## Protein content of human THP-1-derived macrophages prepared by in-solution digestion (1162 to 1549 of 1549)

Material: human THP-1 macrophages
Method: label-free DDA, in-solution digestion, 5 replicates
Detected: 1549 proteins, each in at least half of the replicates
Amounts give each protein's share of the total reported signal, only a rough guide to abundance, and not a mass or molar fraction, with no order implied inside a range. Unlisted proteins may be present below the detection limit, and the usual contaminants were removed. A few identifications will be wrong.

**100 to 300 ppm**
ABCD1 ATP-binding cassette sub-family D member 1
BAX Apoptosis regulator BAX
CCDC47 PAT complex subunit CCDC47
CDKN2C Cyclin-dependent kinase 4 inhibitor C
CSNK2A1/CSNK2A3 Casein kinase II subunit alpha
DDRGK1 DDRGK domain-containing protein 1
DDX3Y ATP-dependent RNA helicase DDX3Y
ENG Endoglin
FLII Protein flightless-1 homolog
MOGS Mannosyl-oligosaccharide glucosidase
NAGK N-acetyl-D-glucosamine kinase
NIBAN1 Protein Niban 1
NMT1 Glycylpeptide N-tetradecanoyltransferase 1
PTPN1 Tyrosine-protein phosphatase non-receptor type 1
QPRT Nicotinate-nucleotide pyrophosphorylase [carboxylating]
RALY RNA-binding protein Raly
RCC2 Protein RCC2
SRRT Serrate RNA effector molecule homolog
TAPBP Tapasin
TMX1 Thioredoxin-related transmembrane protein 1
TOMM40 Mitochondrial import receptor subunit TOM40 homolog
TTLL12 Tubulin--tyrosine ligase-like protein 12
TXNDC5 Thioredoxin domain-containing protein 5
UROD Uroporphyrinogen decarboxylase

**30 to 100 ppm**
AARS2 Alanine--tRNA ligase, mitochondrial
ACAA1 3-ketoacyl-CoA thiolase, peroxisomal
ACBD3 Golgi resident protein GCP60
ACIN1 Apoptotic chromatin condensation inducer in the nucleus
ACOT2 Acyl-coenzyme A thioesterase 2, mitochondrial
ACSL3 Fatty acid CoA ligase Acsl3
ACSL5 Long-chain-fatty-acid--CoA ligase 5
ACY1 Aminoacylase-1
AFG3L2 Mitochondrial inner membrane m-AAA protease component AFG3L2
AGO2 Protein argonaute-2
AGPS Alkyldihydroxyacetonephosphate synthase, peroxisomal
AHCYL1/AHCYL2 S-adenosylhomocysteine hydrolase-like protein 1
ALAD Delta-aminolevulinic acid dehydratase
ALDH1A2 Retinal dehydrogenase 2
ANKRD44 Serine/threonine-protein phosphatase 6 regulatory ankyrin repeat subunit B
AP1S2 AP-1 complex subunit sigma-2
AP2A2 AP-2 complex subunit alpha-2
AP2M1 AP-2 complex subunit mu
AP3B1 AP-3 complex subunit beta-1
AP3D1 AP-3 complex subunit delta-1
API5 Apoptosis inhibitor 5
APMAP Adipocyte plasma membrane-associated protein
APPL1 DCC-interacting protein 13-alpha
ARAP1 Arf-GAP with Rho-GAP domain, ANK repeat and PH domain-containing protein 1
ARHGAP18 Rho GTPase-activating protein 18
ARHGAP45 Rho GTPase-activating protein 45
ARHGEF7 Rho guanine nucleotide exchange factor 7
ARL8A ADP-ribosylation factor-like protein 8A
ARMT1 Damage-control phosphatase ARMT1
ARPC5L Actin-related protein 2/3 complex subunit 5-like protein
ARRB1 Beta-arrestin-1
ARSA Arylsulfatase A
ASAP1 Arf-GAP with SH3 domain, ANK repeat and PH domain-containing protein 1
ATAD3A ATPase family AAA domain-containing protein 3A
ATG3 Ubiquitin-like-conjugating enzyme ATG3
ATL2 Atlastin-2
ATP13A1 Endoplasmic reticulum transmembrane helix translocase
ATXN10 Ataxin-10
BCCIP BRCA2 and CDKN1A-interacting protein
BOP1 Ribosome biogenesis protein BOP1
BTK Tyrosine-protein kinase BTK
C11orf54 Ester hydrolase C11orf54
CAND1 Cullin-associated NEDD8-dissociated protein 1
CBL E3 ubiquitin-protein ligase CBL
CBR1 Carbonyl reductase [NADPH] 1
CD180 CD180 antigen
CHID1 Chitinase domain-containing protein 1
CIAO1 Probable cytosolic iron-sulfur protein assembly protein CIAO1
CLPP ATP-dependent Clp protease proteolytic subunit, mitochondrial
COA7 Cytochrome c oxidase assembly factor 7
COL6A1 Collagen alpha-1(VI) chain
COPS4 COP9 signalosome complex subunit 4
CPNE3 Copine-3
CPSF7 Cleavage and polyadenylation specificity factor subunit 7
CPT1A Carnitine O-palmitoyltransferase 1, liver isoform
CRTAP Cartilage-associated protein
CSTF2/CSTF2T Cleavage stimulation factor subunit 2
CYFIP2 Cytoplasmic FMR1-interacting protein 2
DBT Lipoamide acyltransferase component of branched-chain alpha-keto acid dehydrogenase complex, mitochondrial
DCPS m7GpppX diphosphatase
DCXR L-xylulose reductase
DDI2 Protein DDI1 homolog 2
DDX19A ATP-dependent RNA helicase DDX19A
DDX46 Probable ATP-dependent RNA helicase DDX46
DEF6 Differentially expressed in FDCP 6 homolog
DEK Protein DEK
DENR Density-regulated protein
DIAPH1 Protein diaphanous homolog 1
DKC1 H/ACA ribonucleoprotein complex subunit DKC1
DLAT Dihydrolipoyllysine-residue acetyltransferase component of pyruvate dehydrogenase complex, mitochondrial
DNAJA3 DnaJ homolog subfamily A member 3, mitochondrial
DNAJB1 DnaJ homolog subfamily B member 1
DNAJC8 DnaJ homolog subfamily C member 8
DOCK2 Dedicator of cytokinesis protein 2
DOCK8 Dedicator of cytokinesis protein 8
DOK2 Docking protein 2
DRG1 Developmentally-regulated GTP-binding protein 1
DUSP23 Dual specificity protein phosphatase 23
DUSP3 Dual specificity protein phosphatase 3
DYNLRB1/DYNLRB2 Dynein light chain roadblock-type 1
EDC4 Enhancer of mRNA-decapping protein 4
EHD4 EH domain-containing protein 4
EIF2A Eukaryotic translation initiation factor 2A
EIF2B5 Translation initiation factor eIF2B subunit epsilon
EIF3B Eukaryotic translation initiation factor 3 subunit B
ELMO2 Engulfment and cell motility protein 2
EMC1 ER membrane protein complex subunit 1
EML2 Echinoderm microtubule-associated protein-like 2
EML4 Echinoderm microtubule-associated protein-like 4
EPS15 Epidermal growth factor receptor substrate 15
ERAP1 Endoplasmic reticulum aminopeptidase 1
ERLIN1 Erlin-1
ERO1A ERO1-like protein alpha
FAM120A Constitutive coactivator of PPAR-gamma-like protein 1
FERMT2 Fermitin family homolog 2
FIS1 Mitochondrial fission 1 protein
FLNB Filamin-B
GAK Cyclin-G-associated kinase
GALNT2 Polypeptide N-acetylgalactosaminyltransferase 2
GCLM Glutamate--cysteine ligase regulatory subunit
GCN1 Stalled ribosome sensor GCN1
GFPT1 Glutamine--fructose-6-phosphate aminotransferase [isomerizing] 1
GGACT Gamma-glutamylaminecyclotransferase
GGT1/GGT3P/GGT2P Glutathione hydrolase 1 proenzyme
GLA Alpha-galactosidase A
GLIPR1 Glioma pathogenesis-related protein 1
GMIP GEM-interacting protein
GMPPB Mannose-1-phosphate guanylyltransferase catalytic subunit beta
GPD2 Glycerol-3-phosphate dehydrogenase, mitochondrial
GPX4 Phospholipid hydroperoxide glutathione peroxidase GPX4
GSTM1/GSTM4 Glutathione S-transferase Mu 1
GSTM3 Glutathione S-transferase Mu 3
GYG1 Glycogenin-1
HAT1 Histone acetyltransferase type B catalytic subunit
HCFC1 Host cell factor 1
HDAC1 Histone deacetylase 1
HDAC2 Histone deacetylase 2
HDDC2 5'-deoxynucleotidase HDDC2
HDHD2 Haloacid dehalogenase-like hydrolase domain-containing protein 2
HK2 Hexokinase-2
HMGCL Hydroxymethylglutaryl-CoA lyase, mitochondrial
HMGCS1 Hydroxymethylglutaryl-CoA synthase, cytoplasmic
HMGN1 Non-histone chromosomal protein HMG-14
HS2ST1 Heparan sulfate 2-O-sulfotransferase 1
HSDL2 Hydroxysteroid dehydrogenase-like protein 2
HTRA2 Serine protease HTRA2, mitochondrial
IDH3G Isocitrate dehydrogenase [NAD] subunit gamma, mitochondrial
IFI35 Interferon-induced 35 kDa protein
IGF2BP2 Insulin-like growth factor 2 mRNA-binding protein 2
IKBKG NF-kappa-B essential modulator
IL18 Interleukin-18
IL4I1 L-amino-acid oxidase
ILKAP Integrin-linked kinase-associated serine/threonine phosphatase 2C
INPPL1 Phosphatidylinositol 3,4,5-trisphosphate 5-phosphatase 2
IPO5 Importin-5
ITGAL Integrin alpha-L
ITGAX Integrin alpha-X
JPT2 Jupiter microtubule associated homolog 2
JUNB Transcription factor JunB
KLC1 Kinesin light chain 1
KTN1 Kinectin
LAT2 Linker for activation of T-cells family member 2
LEMD2 LEM domain-containing protein 2
LETM1 Mitochondrial proton/calcium exchanger protein
LSM6 U6 snRNA-associated Sm-like protein LSm6
LSM8 U6 snRNA-associated Sm-like protein LSm8
LYPLAL1 Lysophospholipase-like protein 1
MACF1 Microtubule-actin cross-linking factor 1, isoforms 1/2/3/4/5
MAGT1 Dolichyl-diphosphooligosaccharide--protein glycosyltransferase subunit MAGT1
MAP1S Microtubule-associated protein 1S
MAP4 Microtubule-associated protein 4
MAP4K4 Mitogen-activated protein kinase kinase kinase kinase 4
MCCC2 Methylcrotonoyl-CoA carboxylase beta chain, mitochondrial
MRPL45 Large ribosomal subunit protein mL45
MT-ATP8 ATP synthase F(0) complex subunit 8
MTHFD1L Monofunctional C1-tetrahydrofolate synthase, mitochondrial
MVD Diphosphomevalonate decarboxylase
NAA15 N-alpha-acetyltransferase 15, NatA auxiliary subunit
NCF2 Neutrophil cytosol factor 2
NCKAP1L Nck-associated protein 1-like
NCLN BOS complex subunit NCLN
NDUFS1 NADH-ubiquinone oxidoreductase 75 kDa subunit, mitochondrial
NDUFS2 NADH dehydrogenase [ubiquinone] iron-sulfur protein 2, mitochondrial
NDUFS3 NADH dehydrogenase [ubiquinone] iron-sulfur protein 3, mitochondrial
NDUFS6 NADH dehydrogenase [ubiquinone] iron-sulfur protein 6, mitochondrial
NEK6 Serine/threonine-protein kinase Nek6
NFKB1 Nuclear factor NF-kappa-B p105 subunit
NFKBIE NF-kappa-B inhibitor epsilon
NIT1 Deaminated glutathione amidase
NLN Neurolysin, mitochondrial
NOMO1 BOS complex subunit NOMO1
NOP56 Nucleolar protein 56
NOP58 Nucleolar protein 58
NPLOC4 Nuclear protein localization protein 4 homolog
NRBP1 Nuclear receptor-binding protein
NRDC Nardilysin
NUCB1 Nucleobindin-1
NUFIP2 FMR1-interacting protein NUFIP2
NUP210 Nuclear pore membrane glycoprotein 210
NUP93 Nuclear pore complex protein Nup93
OCIAD1 OCIA domain-containing protein 1
OGT UDP-N-acetylglucosamine--peptide N-acetylglucosaminyltransferase 110 kDa subunit
OPA1 Dynamin-like GTPase OPA1, mitochondrial
OPLAH 5-oxoprolinase
OSBPL8 Oxysterol-binding protein-related protein 8
OXR1 Oxidation resistance protein 1
P4HA1 Prolyl 4-hydroxylase subunit alpha-1
PAFAH1B1 Platelet-activating factor acetylhydrolase IB subunit beta
PAFAH1B3 Platelet-activating factor acetylhydrolase IB subunit alpha1
PAPSS2 Bifunctional 3'-phosphoadenosine 5'-phosphosulfate synthase 2
PCM1 Pericentriolar material 1 protein
PCYT1A/PCYT1B Choline-phosphate cytidylyltransferase A
PDAP1 28 kDa heat- and acid-stable phosphoprotein
PDCD10 Programmed cell death protein 10
PDE12 2',5'-phosphodiesterase 12
PDP1 [Pyruvate dehydrogenase [acetyl-transferring]]-phosphatase 1, mitochondrial
PECAM1 Platelet endothelial cell adhesion molecule
PEPD Xaa-Pro dipeptidase
PFDN4 Prefoldin subunit 4
PFDN6 Prefoldin subunit 6
PGRMC1 Membrane-associated progesterone receptor component 1
PHF5A PHD finger-like domain-containing protein 5A
PI4K2A Phosphatidylinositol 4-kinase type 2-alpha
PIN1 Peptidyl-prolyl cis-trans isomerase NIMA-interacting 1
PKN1 Serine/threonine-protein kinase N1
PLAU Urokinase-type plasminogen activator
PLCG2 1-phosphatidylinositol 4,5-bisphosphate phosphodiesterase gamma-2
PLXNB2 Plexin-B2
PML Protein PML
POFUT1 GDP-fucose protein O-fucosyltransferase 1
PPFIBP1 Liprin-beta-1
PPID Peptidyl-prolyl cis-trans isomerase D
PPIL1 Peptidyl-prolyl cis-trans isomerase-like 1
PPM1F Protein phosphatase 1F
PPM1G Protein phosphatase 1G
PPP1R18 Phostensin
PPP3CA Protein phosphatase 3 catalytic subunit alpha
PRKACA/PRKACB cAMP-dependent protein kinase catalytic subunit alpha
PRKCD Protein kinase C delta type
PRMT5 Protein arginine N-methyltransferase 5
PRPF4 U4/U6 small nuclear ribonucleoprotein Prp4
PRPSAP1 Phosphoribosyl pyrophosphate synthase-associated protein 1
PRRC1 Protein PRRC1
PRRC2C Protein PRRC2C
PSMB5 Proteasome subunit beta type-5
PSMD9 26S proteasome non-ATPase regulatory subunit 9
PTGS2 Prostaglandin G/H synthase 2
PTPN11 Tyrosine-protein phosphatase non-receptor type 11
PTPN7 Tyrosine-protein phosphatase non-receptor type 7
PTPRJ Receptor-type tyrosine-protein phosphatase eta
PYCR2 Pyrroline-5-carboxylate reductase 2
PYGL Glycogen phosphorylase, liver form
PYM1 Partner of Y14 and mago
QDPR Dihydropteridine reductase
QKI KH domain-containing RNA-binding protein QKI
RAB3GAP2 Rab3 GTPase-activating protein non-catalytic subunit
RAB5B Ras-related protein Rab-5B
RAB7B Ras-related protein Rab-7b
RAE1 mRNA export factor RAE1
RANBP2 E3 SUMO-protein ligase RanBP2
RANBP3 Ran-binding protein 3
RANGAP1 Ran GTPase-activating protein 1
RAP1GDS1 Rap1 GTPase-GDP dissociation stimulator 1
RBBP7 Histone-binding protein RBBP7
RBM25 RNA-binding protein 25
RBM39 RNA-binding protein 39
RBM4/RBM4B RNA-binding protein 4
RBM47 RNA-binding protein 47
RBX1 E3 ubiquitin-protein ligase RBX1
RENBP N-acylglucosamine 2-epimerase
RFTN1 Raftlin
RMDN1 Regulator of microtubule dynamics protein 1
RNPS1 RNA-binding protein with serine-rich domain 1
RPA3 Replication protein A 14 kDa subunit
RPL37A Large ribosomal subunit protein eL43
RPS6KA3 Ribosomal protein S6 kinase alpha-3
RRBP1 Ribosome-binding protein 1
RSL1D1 Ribosomal L1 domain-containing protein 1
RTCA RNA 3'-terminal phosphate cyclase
RTRAF RNA transcription, translation and transport factor protein
SACM1L Phosphatidylinositol-3-phosphatase SAC1
SAMM50 Sorting and assembly machinery component 50 homolog
SCFD1 Sec1 family domain-containing protein 1
SDHB Succinate dehydrogenase [ubiquinone] iron-sulfur subunit, mitochondrial
SDSL Serine dehydratase-like
SEC16A Protein transport protein Sec16A
SEC24C Protein transport protein Sec24C
SEC31A Protein transport protein Sec31A
SEC62 Translocation protein SEC62
SEL1L Protein sel-1 homolog 1
SEPTIN6 Septin-6
SEPTIN9 Septin-9
SERPINB1 Leukocyte elastase inhibitor
SF3A1 Splicing factor 3A subunit 1
SF3A2 Splicing factor 3A subunit 2
SF3B4 Splicing factor 3B subunit 4
SFXN1 Sideroflexin-1
SH3KBP1 SH3 domain-containing kinase-binding protein 1
SKIC8 Superkiller complex protein 8
SLC25A11 Mitochondrial 2-oxoglutarate/malate carrier protein
SLC25A22 Mitochondrial glutamate carrier 1
SLC30A7 Zinc transporter 7
SLC7A5 Large neutral amino acids transporter small subunit 1
SMARCA5 SWI/SNF-related matrix-associated actin-dependent regulator of chromatin subfamily A member 5
SMC1A Structural maintenance of chromosomes protein 1A
SNRNP200 U5 small nuclear ribonucleoprotein 200 kDa helicase
SNRPB2 U2 small nuclear ribonucleoprotein B''
SNTB1 Beta-1-syntrophin
SNX1 Sorting nexin-1
SNX5 Sorting nexin-5
SQLE Squalene monooxygenase
SRC Proto-oncogene tyrosine-protein kinase Src
SRP72 Signal recognition particle subunit SRP72
STAT1 Signal transducer and activator of transcription 1-alpha/beta
STAT3 Signal transducer and activator of transcription 3
STING1 Stimulator of interferon genes protein
STK38L Serine/threonine-protein kinase 38-like
STK4 Serine/threonine-protein kinase 4
STX7 Syntaxin-7
SUCLA2 Succinate--CoA ligase [ADP-forming] subunit beta, mitochondrial
SUMF2 Inactive C-alpha-formylglycine-generating enzyme 2
SUPT5H Transcription elongation factor SPT5
SWAP70 Switch-associated protein 70
SYK Tyrosine-protein kinase SYK
TAOK3 Serine/threonine-protein kinase TAO3
TAP1 Antigen peptide transporter 1
TBCE Tubulin-specific chaperone E
TBL1XR1 F-box-like/WD repeat-containing protein TBL1XR1
TCERG1 Transcription elongation regulator 1
TDO2 Tryptophan 2,3-dioxygenase
TES Testin
TFAM Transcription factor A, mitochondrial
TFRC Transferrin receptor protein 1
THOP1 Thimet oligopeptidase
TIPRL TIP41-like protein
TLR2 Toll-like receptor 2
TMA7/TMA7B Translation machinery-associated protein 7
TNKS1BP1 182 kDa tankyrase-1-binding protein
TOMM5 Mitochondrial import receptor subunit TOM5 homolog
TOP1 DNA topoisomerase 1
TPR Nucleoprotein TPR
TRAP1 Heat shock protein 75 kDa, mitochondrial
TRIM25 E3 ubiquitin/ISG15 ligase TRIM25
TRIP6 Thyroid receptor-interacting protein 6
TSG101 Tumor susceptibility gene 101 protein
TTC1 Tetratricopeptide repeat protein 1
TXNRD2 Thioredoxin reductase 2, mitochondrial
UAP1L1 UDP-N-acetylhexosamine pyrophosphorylase-like protein 1
UBA3 NEDD8-activating enzyme E1 catalytic subunit
UBA5 Ubiquitin-like modifier-activating enzyme 5
UBA6 Ubiquitin-like modifier-activating enzyme 6
UBE2Z Ubiquitin-conjugating enzyme E2 Z
UBR4 E3 ubiquitin-protein ligase UBR4
UNC45A Protein unc-45 homolog A
UPF1 Regulator of nonsense transcripts 1
USP15 Ubiquitin carboxyl-terminal hydrolase 15
USP5 Ubiquitin carboxyl-terminal hydrolase 5
USP7 Ubiquitin carboxyl-terminal hydrolase 7
VPS25 Vacuolar protein-sorting-associated protein 25
VPS26A Vacuolar protein sorting-associated protein 26A
WAS Actin nucleation-promoting factor WAS
WASHC2A/WASHC2C WASH complex subunit 2A
XPO7 Exportin-7
XRN2 5'-3' exoribonuclease 2
YTHDF2 YTH domain-containing family protein 2
ZC3HAV1 Zinc finger CCCH-type antiviral protein 1
ZPR1 Zinc finger protein ZPR1

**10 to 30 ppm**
ADAM10 Disintegrin and metalloproteinase domain-containing protein 10
APOE Apolipoprotein E
BUD31 Protein BUD31 homolog
CDK5 Cyclin-dependent kinase 5
CEPT1 Choline/ethanolaminephosphotransferase 1
CHTOP Chromatin target of PRMT1 protein
CPSF2 Cleavage and polyadenylation specificity factor subunit 2
DGLUCY D-glutamate cyclase, mitochondrial
GATAD2A Transcriptional repressor p66-alpha
NCF4 Neutrophil cytosol factor 4
NIF3L1 NIF3-like protein 1
PLOD1 Procollagen-lysine,2-oxoglutarate 5-dioxygenase 1
PRMT1 Protein arginine N-methyltransferase 1
RAB3GAP1 Rab3 GTPase-activating protein catalytic subunit
REPS1 RalBP1-associated Eps domain-containing protein 1
SERPINB10 Serpin B10
SLTM SAFB-like transcription modulator